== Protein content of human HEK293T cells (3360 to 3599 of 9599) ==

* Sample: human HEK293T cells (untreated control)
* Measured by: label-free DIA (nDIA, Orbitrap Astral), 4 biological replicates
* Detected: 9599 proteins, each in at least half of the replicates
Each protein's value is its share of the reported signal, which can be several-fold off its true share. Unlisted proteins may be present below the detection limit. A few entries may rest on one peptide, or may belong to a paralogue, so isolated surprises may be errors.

* UBL4A – Ubiquitin-like protein 4A — 37 ppm
* DBT – Lipoamide acyltransferase component of branched-chain alpha-keto acid dehydrogenase complex, mitochondrial — 36 ppm
* TPRKB – EKC/KEOPS complex subunit TPRKB — 36 ppm
* ERGIC3 – Endoplasmic reticulum-Golgi intermediate compartment protein 3 — 36 ppm
* RNF181 – E3 ubiquitin-protein ligase RNF181 — 36 ppm
* DDX24 – ATP-dependent RNA helicase DDX24 — 36 ppm
* STAU2 – Double-stranded RNA-binding protein Staufen homolog 2 — 36 ppm
* BCKDHA – 2-oxoisovalerate dehydrogenase subunit alpha, mitochondrial — 36 ppm
* DNAJB6 – DnaJ homolog subfamily B member 6 — 36 ppm
* RARS2 – Probable arginine--tRNA ligase, mitochondrial — 36 ppm
* MRPS24 – Small ribosomal subunit protein uS3m — 36 ppm
* USP47 – Ubiquitin carboxyl-terminal hydrolase 47 — 36 ppm
* ME3 – NADP-dependent malic enzyme, mitochondrial — 36 ppm
* SNX7 – Sorting nexin-7 — 36 ppm
* RIOK1 – Serine/threonine-protein kinase RIO1 — 36 ppm
* SNX29 – Sorting nexin-29 — 36 ppm
* PATL1 – Protein PAT1 homolog 1 — 36 ppm
* INTS7 – Integrator complex subunit 7 — 36 ppm
* TERF2 – Telomeric repeat-binding factor 2 — 36 ppm
* DPCD – Protein DPCD — 36 ppm
* STK3 – Serine/threonine-protein kinase 3 — 36 ppm
* ZNF593 – Zinc finger protein 593 — 36 ppm
* MARK2 – Serine/threonine-protein kinase MARK2 — 36 ppm
* ATXN2 – Ataxin-2 — 36 ppm
* FHIP2A – FHF complex subunit HOOK interacting protein 2A — 36 ppm
* PTPRF – Receptor-type tyrosine-protein phosphatase F — 36 ppm
* MED22 – Mediator of RNA polymerase II transcription subunit 22 — 36 ppm
* MIPEP – Mitochondrial intermediate peptidase — 36 ppm
* NDUFAF7 – Protein arginine methyltransferase NDUFAF7, mitochondrial — 36 ppm
* ARID1A – AT-rich interactive domain-containing protein 1A — 36 ppm
* WTAP – Pre-mRNA-splicing regulator WTAP — 36 ppm
* AGO1 – Protein argonaute-1 — 36 ppm
* NRBP1 – Nuclear receptor-binding protein — 36 ppm
* ZC3H4 – Zinc finger CCCH domain-containing protein 4 — 36 ppm
* BLOC1S2 – Biogenesis of lysosome-related organelles complex 1 subunit 2 — 36 ppm
* UQCC1 – Ubiquinol-cytochrome c reductase complex assembly factor 1 — 36 ppm
* PPP6C – Serine/threonine-protein phosphatase 6 catalytic subunit — 36 ppm
* HARS2 – Histidine--tRNA ligase, mitochondrial — 36 ppm
* TSC22D1 – TSC22 domain family protein 1 — 36 ppm
* INIP – SOSS complex subunit C — 36 ppm
* CDH3 – Cadherin-3 — 36 ppm
* BASP1 – Brain acid soluble protein 1 — 36 ppm
* SYVN1 – E3 ubiquitin-protein ligase synoviolin — 36 ppm
* KIF23 – Kinesin-like protein KIF23 — 36 ppm
* ALG9 – Alpha-1,2-mannosyltransferase ALG9 — 36 ppm
* NOL6 – Nucleolar protein 6 — 36 ppm
* NDUFB5 – NADH dehydrogenase [ubiquinone] 1 beta subcomplex subunit 5, mitochondrial — 36 ppm
* CHMP1A – Charged multivesicular body protein 1a — 36 ppm
* HCCS – Holocytochrome c-type synthase — 36 ppm
* TP53BP2 – Apoptosis-stimulating of p53 protein 2 — 36 ppm
* TASOR – Protein TASOR — 36 ppm
* GNG10 – Guanine nucleotide-binding protein G(I)/G(S)/G(O) subunit gamma-10 — 36 ppm
* AP1S1 – AP-1 complex subunit sigma-1A — 36 ppm
* RTF2 – Replication termination factor 2 — 36 ppm
* PXMP2 – Peroxisomal membrane protein 2 — 36 ppm
* CDC42EP1 – Cdc42 effector protein 1 — 36 ppm
* ZC3H13 – Zinc finger CCCH domain-containing protein 13 — 36 ppm
* RBP1 – Retinol-binding protein 1 — 36 ppm
* EOGT – EGF domain-specific O-linked N-acetylglucosamine transferase — 36 ppm
* PIK3R4 – Phosphoinositide 3-kinase regulatory subunit 4 — 36 ppm
* SPOUT1 – 28S rRNA (uridine-N(3))-methyltransferase — 36 ppm
* GPT2 – Alanine aminotransferase 2 — 36 ppm
* LRATD2 – Protein LRATD2 — 36 ppm
* FHL3 – Four and a half LIM domains protein 3 — 36 ppm
* SBNO1 – Protein strawberry notch homolog 1 — 36 ppm
* GLE1 – mRNA export factor GLE1 — 36 ppm
* LGALSL – Galectin-related protein — 36 ppm
* RDH13 – Retinol dehydrogenase 13 — 36 ppm
* SAMD1 – Sterile alpha motif domain-containing protein 1 — 36 ppm
* ATP6V0A2 – V-type proton ATPase 116 kDa subunit a 2 — 36 ppm
* TPMT – Thiopurine S-methyltransferase — 36 ppm
* NDUFB6 – NADH dehydrogenase [ubiquinone] 1 beta subcomplex subunit 6 — 35 ppm
* BPGM – Bisphosphoglycerate mutase — 35 ppm
* WDR6 – tRNA (34-2'-O)-methyltransferase regulator WDR6 — 35 ppm
* XYLB – Xylulose kinase — 35 ppm
* TRAF2 – TNF receptor-associated factor 2 — 35 ppm
* COX6B1 – Cytochrome c oxidase subunit 6B1 — 35 ppm
* HS1BP3 – HCLS1-binding protein 3 — 35 ppm
* SCO2 – Protein SCO2 homolog, mitochondrial — 35 ppm
* ATP6AP2 – Renin receptor — 35 ppm
* GCLM – Glutamate--cysteine ligase regulatory subunit — 35 ppm
* RBM33 – RNA-binding protein 33 — 35 ppm
* ATP2B3 – Plasma membrane calcium-transporting ATPase 3 — 35 ppm
* GNA13 – Guanine nucleotide-binding protein subunit alpha-13 — 35 ppm
* TRIQK – Triple QxxK/R motif-containing protein — 35 ppm
* CLN6 – Ceroid-lipofuscinosis neuronal protein 6 — 35 ppm
* C1D – Nuclear nucleic acid-binding protein C1D — 35 ppm
* MAPK4 – Mitogen-activated protein kinase 4 — 35 ppm
* NUDT4 – Diphosphoinositol polyphosphate phosphohydrolase 2 — 35 ppm
* DVL2 – Segment polarity protein dishevelled homolog DVL-2 — 35 ppm
* COX7A2L – Cytochrome c oxidase subunit 7A2-like, mitochondrial — 35 ppm
* PIGK – GPI-anchor transamidase — 35 ppm
* CTU2 – Cytoplasmic tRNA 2-thiolation protein 2 — 35 ppm
* KGD4 – Alpha-ketoglutarate dehydrogenase component 4 — 35 ppm
* HDHD2 – Haloacid dehalogenase-like hydrolase domain-containing protein 2 — 35 ppm
* ASH2L – Set1/Ash2 histone methyltransferase complex subunit ASH2 — 35 ppm
* LLPH – Protein LLP homolog — 35 ppm
* LPCAT1 – Lysophosphatidylcholine acyltransferase 1 — 35 ppm
* GINS1 – DNA replication complex GINS protein PSF1 — 35 ppm
* RSRC2 – Arginine/serine-rich coiled-coil protein 2 — 35 ppm
* PLXNB2 – Plexin-B2 — 35 ppm
* C2CD5 – C2 domain-containing protein 5 — 35 ppm
* CORO7 – Coronin-7 — 35 ppm
* PICALM – Phosphatidylinositol-binding clathrin assembly protein — 35 ppm
* CKAP2 – Cytoskeleton-associated protein 2 — 35 ppm
* INPPL1 – Phosphatidylinositol 3,4,5-trisphosphate 5-phosphatase 2 — 35 ppm
* MAP2K6 – Dual specificity mitogen-activated protein kinase kinase 6 — 35 ppm
* SH3GLB2 – Endophilin-B2 — 35 ppm
* CHEK1 – Serine/threonine-protein kinase Chk1 — 35 ppm
* MECR – Enoyl-[acyl-carrier-protein] reductase, mitochondrial — 35 ppm
* YAP1 – Transcriptional coactivator YAP1 — 35 ppm
* GMNN – Geminin — 35 ppm
* PXN – Paxillin — 35 ppm
* MOB4 – MOB-like protein phocein — 35 ppm
* YIPF5 – Protein YIPF5 — 35 ppm
* GSTM2 – Glutathione S-transferase Mu 2 — 35 ppm
* CXorf38 – Uncharacterized protein CXorf38 — 35 ppm
* XRN1 – 5'-3' exoribonuclease 1 — 35 ppm
* CEP43 – Centrosomal protein 43 — 35 ppm
* TFCP2 – Alpha-globin transcription factor CP2 — 35 ppm
* ACSL1 – Long-chain-fatty-acid--CoA ligase 1 — 34 ppm
* DHX40 – Probable ATP-dependent RNA helicase DHX40 — 34 ppm
* SMAP1 – Stromal membrane-associated protein 1 — 34 ppm
* RBBP9 – Serine hydrolase RBBP9 — 34 ppm
* SNCB – Beta-synuclein — 34 ppm
* CCDC93 – Coiled-coil domain-containing protein 93 — 34 ppm
* CENPS – Centromere protein S — 34 ppm
* UBE2G2 – Ubiquitin-conjugating enzyme E2 G2 — 34 ppm
* FLYWCH2 – FLYWCH family member 2 — 34 ppm
* ETFDH – Electron transfer flavoprotein-ubiquinone oxidoreductase, mitochondrial — 34 ppm
* TCEA2 – Transcription elongation factor A protein 2 — 34 ppm
* ZNF622 – Cytoplasmic 60S subunit biogenesis factor ZNF622 — 34 ppm
* ZC3H18 – Zinc finger CCCH domain-containing protein 18 — 34 ppm
* CARS2 – Probable cysteine--tRNA ligase, mitochondrial — 34 ppm
* VCPIP1 – Deubiquitinating protein VCPIP1 — 34 ppm
* HMGCL – Hydroxymethylglutaryl-CoA lyase, mitochondrial — 34 ppm
* ARHGAP18 – Rho GTPase-activating protein 18 — 34 ppm
* FASTKD2 – FAST kinase domain-containing protein 2, mitochondrial — 34 ppm
* GUK1 – Guanylate kinase — 34 ppm
* BRD2 – Bromodomain-containing protein 2 — 34 ppm
* GRIPAP1 – GRIP1-associated protein 1 — 34 ppm
* COG2 – Conserved oligomeric Golgi complex subunit 2 — 34 ppm
* ADAMTS5 – A disintegrin and metalloproteinase with thrombospondin motifs 5 — 34 ppm, detected in 3 of 4
* TAOK1 – Serine/threonine-protein kinase TAO1 — 34 ppm
* VPS13C – Intermembrane lipid transfer protein VPS13C — 34 ppm
* GATB – Glutamyl-tRNA(Gln) amidotransferase subunit B, mitochondrial — 34 ppm
* SLC39A14 – Metal cation symporter ZIP14 — 34 ppm
* HMMR – Hyaluronan mediated motility receptor — 34 ppm
* ALG6 – Dolichyl pyrophosphate Man9GlcNAc2 alpha-1,3-glucosyltransferase — 34 ppm
* ERMP1 – Endoplasmic reticulum metallopeptidase 1 — 34 ppm
* MRPS33 – Small ribosomal subunit protein mS33 — 34 ppm
* PPFIBP1 – Liprin-beta-1 — 34 ppm
* TMEM11 – Transmembrane protein 11, mitochondrial — 34 ppm
* SFSWAP – Splicing factor, suppressor of white-apricot homolog — 34 ppm
* DLG1 – Disks large homolog 1 — 34 ppm
* PPP1R9B – Neurabin-2 — 34 ppm
* MZT2B – Mitotic-spindle organizing protein 2B — 34 ppm
* NUMBL – Numb-like protein — 34 ppm
* DCAF1 – DDB1- and CUL4-associated factor 1 — 34 ppm
* CST3 – Cystatin-C — 34 ppm
* GOLM1 – Golgi membrane protein 1 — 34 ppm
* TAF9 – Transcription initiation factor TFIID subunit 9 — 34 ppm
* MAPKAPK2 – MAP kinase-activated protein kinase 2 — 34 ppm
* CHURC1 – Protein Churchill — 34 ppm
* SUGP2 – SURP and G-patch domain-containing protein 2 — 34 ppm
* BABAM1 – BRISC and BRCA1-A complex member 1 — 34 ppm
* DLGAP5 – Disks large-associated protein 5 — 34 ppm
* PPP2R2D – Serine/threonine-protein phosphatase 2A 55 kDa regulatory subunit B delta isoform — 34 ppm
* MED24 – Mediator of RNA polymerase II transcription subunit 24 — 34 ppm
* SORBS3 – Vinexin — 34 ppm
* MINDY3 – Ubiquitin carboxyl-terminal hydrolase MINDY-3 — 34 ppm
* SSR3 – Translocon-associated protein subunit gamma — 34 ppm
* AMPD3 – AMP deaminase 3 — 34 ppm
* PCYT2 – Ethanolamine-phosphate cytidylyltransferase — 34 ppm
* URB1 – Nucleolar pre-ribosomal-associated protein 1 — 34 ppm
* VPS28 – Vacuolar protein sorting-associated protein 28 homolog — 34 ppm
* ACSF2 – Medium-chain acyl-CoA ligase ACSF2, mitochondrial — 34 ppm
* ADAM10 – Disintegrin and metalloproteinase domain-containing protein 10 — 34 ppm
* RCOR1 – REST corepressor 1 — 34 ppm
* TUBGCP3 – Gamma-tubulin complex component 3 — 34 ppm
* CHMP3 – Charged multivesicular body protein 3 — 34 ppm
* NIT1 – Deaminated glutathione amidase — 34 ppm
* NXN – Nucleoredoxin — 34 ppm
* AFG2B – ATPase family gene 2 protein homolog B — 34 ppm
* STXBP2 – Syntaxin-binding protein 2 — 34 ppm
* DPF2 – Zinc finger protein ubi-d4 — 34 ppm
* ZMIZ2 – Zinc finger MIZ domain-containing protein 2 — 34 ppm
* BRK1 – Protein BRICK1 — 33 ppm
* HSPA12A – Heat shock 70 kDa protein 12A — 33 ppm
* TOX3 – TOX high mobility group box family member 3 — 33 ppm
* NME4 – Nucleoside diphosphate kinase, mitochondrial — 33 ppm
* ABCC4 – ATP-binding cassette sub-family C member 4 — 33 ppm
* LMAN2L – VIP36-like protein — 33 ppm
* TOM1L1 – TOM1-like protein 1 — 33 ppm
* MTR – Methionine synthase — 33 ppm
* RRP8 – Ribosomal RNA-processing protein 8 — 33 ppm
* PM20D2 – Xaa-Arg dipeptidase — 33 ppm
* SMARCAD1 – SWI/SNF-related matrix-associated actin-dependent regulator of chromatin subfamily A containing DEAD/H box 1 — 33 ppm
* SLC30A7 – Zinc transporter 7 — 33 ppm
* POLR3E – DNA-directed RNA polymerase III subunit RPC5 — 33 ppm
* RBM7 – RNA-binding protein 7 — 33 ppm
* TMEM87A – Transmembrane protein 87A — 33 ppm
* P4HA2 – Prolyl 4-hydroxylase subunit alpha-2 — 33 ppm
* IKBKG – NF-kappa-B essential modulator — 33 ppm
* TRAPPC2L – Trafficking protein particle complex subunit 2-like protein — 33 ppm
* ATP2B4 – Plasma membrane calcium-transporting ATPase 4 — 33 ppm
* AHNAK2 – Protein AHNAK2 — 33 ppm
* PPM1B – Protein phosphatase 1B — 33 ppm
* BAG5 – BAG family molecular chaperone regulator 5 — 33 ppm
* ALDH16A1 – Aldehyde dehydrogenase family 16 member A1 — 33 ppm
* CSNK1D – Casein kinase I isoform delta — 33 ppm
* PPIL2 – RING-type E3 ubiquitin-protein ligase PPIL2 — 33 ppm
* WNK1 – Serine/threonine-protein kinase WNK1 — 33 ppm
* SETD2 – Histone-lysine N-methyltransferase SETD2 — 33 ppm
* MT-ND2 – NADH-ubiquinone oxidoreductase chain 2 — 33 ppm
* ABHD11 – sn-1-specific diacylglycerol lipase ABHD11 — 33 ppm
* AUH – Methylglutaconyl-CoA hydratase, mitochondrial — 33 ppm
* NEDD4L – E3 ubiquitin-protein ligase NEDD4-like — 33 ppm
* ARHGAP35 – Rho GTPase-activating protein 35 — 33 ppm
* P3H4 – Endoplasmic reticulum protein SC65 — 33 ppm
* CTTNBP2NL – CTTNBP2 N-terminal-like protein — 33 ppm
* MRPS18B – Small ribosomal subunit protein mS40 — 33 ppm
* CDC40 – Pre-mRNA-processing factor 17 — 33 ppm
* VPS51 – Vacuolar protein sorting-associated protein 51 homolog — 33 ppm
* BUD13 – BUD13 homolog — 33 ppm
* WDR73 – Integrator complex assembly factor WDR73 — 33 ppm
* SPDL1 – Protein Spindly — 33 ppm
* ARAP1 – Arf-GAP with Rho-GAP domain, ANK repeat and PH domain-containing protein 1 — 33 ppm
* PINX1 – PIN2/TERF1-interacting telomerase inhibitor 1 — 33 ppm
* UBE3A – Ubiquitin-protein ligase E3A — 33 ppm
* MYO9A – Unconventional myosin-IXa — 33 ppm
* RPTOR – Regulatory-associated protein of mTOR — 33 ppm
* PPP2R5E – Serine/threonine-protein phosphatase 2A 56 kDa regulatory subunit epsilon isoform — 33 ppm
* TMEM70 – Transmembrane protein 70, mitochondrial — 33 ppm
* CNOT7 – CCR4-NOT transcription complex subunit 7 — 33 ppm
* TRIP4 – Activating signal cointegrator 1 — 33 ppm
* AKAP17A – A-kinase anchor protein 17A — 33 ppm
* ELMOD2 – ELMO domain-containing protein 2 — 33 ppm
* NPC1 – NPC intracellular cholesterol transporter 1 — 33 ppm
* MNAT1 – CDK-activating kinase assembly factor MAT1 — 33 ppm